Title: Arylamine N-acetyltransferase 2 (Nat2), Mus musculus

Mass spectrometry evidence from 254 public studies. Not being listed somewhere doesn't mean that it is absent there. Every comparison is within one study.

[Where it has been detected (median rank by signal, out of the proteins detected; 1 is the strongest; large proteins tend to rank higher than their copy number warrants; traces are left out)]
Hepa 1-6 cells	rank 570 of 7800 (1 study)
reticulocytes	rank 630 of 1900 (1 study)
naive CD4+ T cells	rank 1300 of 4200 (2 studies, 890 to 1800)
liver	rank 1500 of 5100 (78 studies, middle half 1200 to 1800)
nucleus pulposus	rank 1500 of 4300 (1 study)
primary hepatocytes	rank 1700 of 4900 (2 studies, 1400 to 2000)
bone marrow	rank 2200 of 7600 (2 studies, 2100 to 2300)
mast cells	rank 2100 of 6600 (1 study)
small intestine	rank 2100 of 6000 (2 studies, 1500 to 2600)
B cells	rank 2100 of 6000 (3 studies, 2000 to 4400)
spleen	rank 2300 of 7000 (10 studies, middle half 1800 to 2700)
jejunum	rank 2400 of 7600 (2 studies, 1900 to 2800)
large intestine	rank 2300 of 7300 (1 study)
visceral adipose tissue	rank 2600 of 8700 (1 study)
spleen B cells	rank 2200 of 5900 (2 studies)
γδT17 cells	rank 2200 of 6100 (1 study)
lung neutrophils	rank 1900 of 4200 (1 study)
blood basophils	rank 1800 of 3700 (1 study)
natural killer cells	rank 2000 of 4600 (2 studies, 1800 to 2200)
kidney	rank 2300 of 5900 (17 studies, middle half 2000 to 2800)
forearm bone	rank 2500 of 6400 (1 study)
femur	rank 2400 of 6200 (1 study)
subcutaneous adipose tissue	rank 2400 of 6200 (2 studies, 2400 to 2500)
pelvis	rank 2500 of 6100 (1 study)
fibroblasts	rank 2900 of 7900 (1 study)
peritoneal macrophages	rank 2700 of 6800 (1 study)
preosteoclasts	rank 2400 of 5600 (1 study)
activated B cells	rank 2900 of 7800 (2 studies, 2700 to 3100)
Paneth cells (Mus musculus with Salmonella enterica)	rank 2200 of 4600 (1 study)
colon	rank 2700 of 6100 (6 studies, 1900 to 3900)
C2C12 myotubes	rank 2000 of 3600 (1 study)
AML12 cells	rank 2500 of 5600 (2 studies, 2200 to 2900)
spinal cord macrophages	rank 3100 of 8400 (1 study)
leukemia stem cells	rank 2700 of 6100 (2 studies, 2100 to 3200)
T cells	rank 2700 of 6100 (3 studies, 1600 to 4000)
Paneth cells	rank 2300 of 4600 (1 study)
spleen T cells	rank 2000 of 3300 (1 study)
podocytes	rank 3100 of 7400 (1 study)
kidney tubules	rank 2800 of 6100 (2 studies, 2500 to 3100)
calvaria	rank 2400 of 4600 (1 study)
cultured microglia	rank 3100 of 7000 (1 study)
glomeruli	rank 3600 of 9700 (1 study)
pericytes	rank 2600 of 5000 (1 study)
muscle	rank 2200 of 3500 (1 study)
lung fibroblasts	rank 3200 of 7100 (1 study)
intestinal organoids	rank 2800 of 5300 (2 studies, 2600 to 2900)
peritoneal mast cells	rank 2600 of 4700 (1 study)
intestine	rank 3300 of 7600 (3 studies, 2800 to 3800)
blood myeloid cells	rank 3000 of 6000 (1 study)
stomach	rank 3400 of 7700 (3 studies, 2700 to 4300)
colon epithelial cells	rank 3200 of 6800 (3 studies, 3100 to 3600)
cytotoxic T cells	rank 3200 of 6800 (3 studies, 3000 to 3300)
bone marrow-derived macrophages	rank 3100 of 6400 (4 studies, 2200 to 4400)
CD8+ T cells	rank 3200 of 6700 (9 studies, middle half 2400 to 3800)
preCFU-E bone marrow progenitors	rank 2600 of 4400 (1 study)
splenic red pulp macrophages	rank 3100 of 6400 (1 study)
activated CD4+ T cells	rank 2700 of 4600 (2 studies, 2500 to 2900)
submandibular gland	rank 2500 of 3900 (1 study)
forebrain	rank 3500 of 7600 (1 study)
brain endothelial cells	rank 3400 of 7200 (1 study)
microglia	rank 3200 of 6300 (7 studies, 2400 to 4300)
paw skin	rank 3300 of 6900 (2 studies, 3100 to 3500)
thymus	rank 3500 of 7800 (3 studies, 1800 to 3900)
hepatocytes	rank 3300 of 6600 (3 studies, 1300 to 4600)
CD4+ T cells	rank 3400 of 7100 (7 studies, 2400 to 4600)
preMegE bone marrow progenitors	rank 2700 of 4200 (1 study)
sublingual gland	rank 2500 of 3900 (1 study)
bone marrow neutrophils	rank 2600 of 4100 (2 studies, 2500 to 2800)
pancreas	rank 3600 of 7400 (2 studies, 3500 to 3600)
naive CD8+ T cells	rank 2800 of 4700 (2 studies, 2400 to 3200)
subcutaneous white adipose tissue	rank 3400 of 6900 (2 studies, 3000 to 3900)
lineage-negative bone marrow cells	rank 2600 of 4000 (1 study)
lung	rank 3400 of 6800 (10 studies, middle half 3000 to 3700)
NIH-3T3 cells	rank 2900 of 4900 (3 studies, 2800 to 4100)
adipose tissue	rank 3400 of 6500 (1 study)
ML-1 cells	rank 3600 of 7000 (1 study)
cortical astrocytes	rank 3500 of 6500 (1 study)
epididymal white adipose tissue	rank 3500 of 6700 (2 studies, 3500 to 3600)
skin fibroblasts	rank 3200 of 5400 (1 study)
liver-recruited macrophages	rank 2900 of 4600 (1 study)
neuroblastoma tumor	rank 4000 of 8200 (2 studies, 2900 to 5000)
cecum	rank 2800 of 4200 (1 study)
activated splenocytes	rank 3200 of 5000 (1 study)
pancreatic cancer cells	rank 3700 of 7100 (1 study)
peritoneal exudate cells	rank 3100 of 4700 (1 study)
marginal zone B cells	rank 3100 of 4900 (1 study)
splenic marginal zone B cells	rank 3200 of 4900 (1 study)
kidney glomerulus	rank 4200 of 8800 (1 study)
distal colon	rank 3500 of 6000 (1 study)
proximal colon	rank 3500 of 5900 (1 study)
pancreatic islets	rank 4100 of 8400 (3 studies, 3900 to 5400)
AML cells	rank 3400 of 5600 (1 study)
brown adipose tissue	rank 3800 of 7000 (2 studies, 3700 to 4000)
tenocytes	rank 3600 of 6200 (1 study)
heart	rank 3500 of 5900 (3 studies, 2500 to 3600)
ileum	rank 3600 of 6100 (1 study)
calvarial osteoblasts	rank 3300 of 4800 (1 study)
Ba/F3 cells	rank 3500 of 5300 (2 studies, 3300 to 3700)
lymph node T cells	rank 4000 of 7000 (1 study)
embryonic fibroblasts	rank 4000 of 6900 (7 studies, 3300 to 4600)
glomerulus	rank 3900 of 6300 (3 studies, 3100 to 5800)
sciatic nerve	rank 4100 of 7000 (3 studies, 3600 to 4500)
lung adenocarcinoma cells	rank 3700 of 5500 (1 study)
IMG microglial cells	rank 4500 of 8100 (1 study)
hematopoietic progenitor cells	rank 4100 of 6600 (1 study)
BV-2 cells	rank 4500 of 8100 (1 study)
gonadal white adipocytes	rank 4400 of 7600 (1 study)
bone marrow inflammatory monocytes	rank 4200 of 6700 (1 study)
blood progenitor cells	rank 4700 of 8300 (1 study)
MutuDC cells	rank 4200 of 6400 (1 study)
small cell lung cancer cells	rank 4000 of 5700 (1 study)
liver sinusoidal endothelial cells	rank 4300 of 6500 (1 study)
intestinal epithelial cells	rank 4600 of 7300 (1 study)
spinal cord stem cell cultures	rank 4800 of 7700 (1 study)
thoracic aorta	rank 5000 of 7900 (1 study)
Th2 cells	rank 4800 of 7200 (2 studies, 4700 to 4900)
brain	rank 6000 of 11000 (1 study)
ovary	rank 5300 of 7900 (1 study)
testis	rank 5900 of 9500 (2 studies, 5800 to 6000)
thalamus	rank 6100 of 8800 (1 study)

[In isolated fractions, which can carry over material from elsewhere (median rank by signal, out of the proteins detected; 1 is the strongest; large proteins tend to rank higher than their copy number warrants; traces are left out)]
bone marrow, cytoplasm	rank 1200 of 8000 (1 study)
liver, extracellular matrix	rank 740 of 2800 (1 study)
liver, nuclear extract	rank 1100 of 6500 (1 study)
liver, cytoplasm	rank 1300 of 6600 (1 study)
liver, post-nuclear supernatant	rank 1100 of 3800 (1 study)
brain microvessels, microvascular fragments	rank 2200 of 9100 (1 study)
kidney, nuclear extract	rank 2000 of 7200 (1 study)

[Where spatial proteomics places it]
cytoplasm	liver

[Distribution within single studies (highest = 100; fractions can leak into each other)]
liver 100, kidney 56, brain 14
liver 100, kidney 73, brain 19
small intestine 100, liver 94, kidney 89, large intestine 64, down to lung 34
paw skin 100, sciatic nerve 95, dorsal root ganglion 26, dorsal spinal cord 18

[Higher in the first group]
neutrophils differentiated from mouse Hoxb8 cells for 4 days vs mouse Hoxb8 cell-derived progenitors, before differentiation | day 4 neutrophils vs day 0 progenitors, control cells | 1.8x (n=3)
mini-gut organoids grown from mouse Lgr5+ intestinal stem cells in Matrigel | differentiated enterocyte-like state (Wnt inhibition with IWP-2) vs crypt-like state (Wnt stimulation with CHIR99021) | 2.4x (n=3)
mini-gut organoids grown in Matrigel from mouse Lgr5+ intestinal stem cells | differentiated (Wnt inhibition, IWP-2) vs crypt-like (Wnt stimulation, CHIR99021) | 2.2x (n=3)
kidney of C57BL/6J mice | 4 weeks vs 1 week of age | 2.1x (n=10)
liver of male C57BL/6 mice | NPLC0393 vs no NPLC0393, both with CCl4 | 1.4x (n=3)
liver of C57BL/6J mice | 4 weeks vs 1 week of age | 2.7x (n=10)
mouse macrophages in culture | Neisseria OMVs (50 µg/mL, 24 h) vs PBS | 1.9x (n=3)
pancreatic islets of female mice | beta-cell Vps41 knockout vs floxed control | 1.5x (n=3)
primary hepatocytes isolated from liver of adult male C57BL/6NTac mice and 2D-cultured vs liver of adult male C57BL/6NTac mice | 24 h 2D culture of primary hepatocytes vs whole liver | 2.9x (n=8)

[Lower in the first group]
primary B cells from mouse lymph nodes, activated in culture | LPS + IL-4 stimulation vs naive | 4.2x (n=3)
primary B cells from mouse lymph nodes | activated vs naive | 1.9x (n=3)
CD19+ B cells sorted from lymph nodes of adult C57BL/6 mice | LPS and IL-4 (24 h) vs naive | 1.7x (n=3)
B cells purified from lymph nodes of adult C57BL/6 mice | anti-CD40 (40 h) vs naive | 1.6x (n=3)
B cells purified from lymph nodes of adult C57BL/6 mice | anti-CD40 + IL-4 (40 h) vs naive | 4x (n=3)
B cells purified from lymph nodes of adult C57BL/6 mice | anti-IgM (40 h) vs naive | 2.6x (n=3)
B cells purified from lymph nodes of adult C57BL/6 mice | anti-IgM + anti-CD40 (40 h) vs naive | 2.7x (n=3); this study has 2 more such comparisons
sorted CD45-intermediate B220-intermediate IgM-negative pro- and pre-B cell precursors from bone marrow of mice | leukemia with homozygous mutant IL7R vs control pro/pre-B cells | 2x (n=3)
primary CD4+ T cells from mice transduced with an empty vector | CD3/CD28 activation for 48 h vs non-stimulated, empty vector | 1.8x (n=4)
CD8+ T cells from wild-type mice | CD3/CD28 stimulation for 48 h vs not stimulated, Foxk1 knockout | 2x (n=4)
EpCAM+ colonic epithelial cells sorted from distal colon of C57BL/6 mice | wild-type C. rodentium-attached cells (6 dpi) vs uninfected | 3.7x (n=3)
EpCAM+ colonic epithelial cells sorted from distal colon of C57BL/6 mice | CRM12 C. rodentium-attached cells (6 dpi) vs uninfected | 3.9x (n=3)
EpCAM+ colonic epithelial cells sorted from distal colon of C57BL/6 mice | C. rodentium-attached vs non-attached cells, CRM12 infection at 6 dpi | 1.9x (n=3)
intestinal epithelial cells isolated from the colon of mice | wild-type Citrobacter rodentium infection vs uninfected | 1.8x (n=2)
liver of male C57BL/6 mice | CCl4 vs olive oil control | 1.4x (n=3)
liver of mice | liver-specific Lonp1 knockout vs wild type | 2x (n=3)
sorted blood reticulocytes of mice | Ube2h conditional knockout (Vav1-Cre) vs wild type | 1.3x (n=3)

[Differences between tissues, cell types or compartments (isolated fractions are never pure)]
Mus musculus | kidney vs brain | 3.9x higher (n=2)
Mus musculus | kidney vs brain | 3.7x higher (n=2)
Mus musculus nuclear extract | kidney vs liver, ZT4 | 2.3x lower (n=3)
Mus musculus nuclear extract | kidney vs liver, ZT7 | 2.3x lower (n=3)
Mus musculus nuclear extract | kidney vs liver, ZT10 | 3.4x lower (n=3)
Mus musculus | liver vs brain | 7.1x higher (n=2)
Mus musculus | liver vs brain | 5.1x higher (n=2)
Mus musculus nuclear extract | lung vs liver, ZT7 | 5.2x lower (n=3)
Mus musculus nuclear extract | lung vs liver, ZT10 | 4.8x lower (n=3)
Mus musculus | pDC vs cDC1 | 2x higher (n=4)